Drosophila melanogaster verm, Vermiform, isoform I [E1JI40]

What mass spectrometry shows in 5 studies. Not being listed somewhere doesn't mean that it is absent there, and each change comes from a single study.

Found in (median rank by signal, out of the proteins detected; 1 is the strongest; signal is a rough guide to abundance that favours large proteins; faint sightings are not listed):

  larva  rank 550 of 5100 (2 studies, 480 to 620)
  prepupa  rank 650 of 6900 (1 study)
  head  rank 2000 of 5100 (2 studies, 1200 to 2800)
  whole body  rank 2800 of 4900 (2 studies, 1100 to 4400)

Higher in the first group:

  heterozygous atg2 mutation vs mtDNA mutator alone [whole third instar Drosophila melanogaster larvae]: 1.7× (n=4)
  heterozygous dilp1 mutation vs mtDNA mutator alone [whole third instar Drosophila melanogaster larvae]: 1.8× (n=4)
  heterozygous tim14 mutation vs mtDNA mutator alone [whole third instar Drosophila melanogaster larvae]: 1.7× (n=4)

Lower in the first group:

  POLγ exonuclease-deficient mtDNA mutator vs tamas wild-type control [whole third instar Drosophila melanogaster larvae]: 1.8× (n=4)